== Spore germination protein GerE (gerE), Bacillus subtilis [P11470] ==

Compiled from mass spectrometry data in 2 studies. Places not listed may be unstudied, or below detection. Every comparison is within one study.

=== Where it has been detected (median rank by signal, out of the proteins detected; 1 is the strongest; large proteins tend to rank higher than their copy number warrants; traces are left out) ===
spores and germinating cells | rank 900 of 1500 (1 study)

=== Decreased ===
Bacillus subtilis 168 cells grown in LB | transition phase vs late exponential phase, wild type | 2.2× (n=4)
Bacillus subtilis 168 cells grown in LB | ymcA deletion vs wild type, late exponential phase | quantified only in WT late exp. (n=4)